# C18H7.11 CUB_2 domain-containing protein in Caenorhabditis elegans

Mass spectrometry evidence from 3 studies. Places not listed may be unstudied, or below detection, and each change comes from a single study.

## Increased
- adult day 10 vs adult day 5 — single whole adult Caenorhabditis elegans worms — 1.9-fold (n=10)
- UV-B (60 mJ/cm2, 6 h) vs mock treatment — whole L1 larvae of Caenorhabditis elegans (wild type N2) — 16-fold (n=5)
- adult day 12 vs adult day 2, both control RNAi — whole adult Caenorhabditis elegans worms fed E. coli HT115 — 3.8-fold (n=5)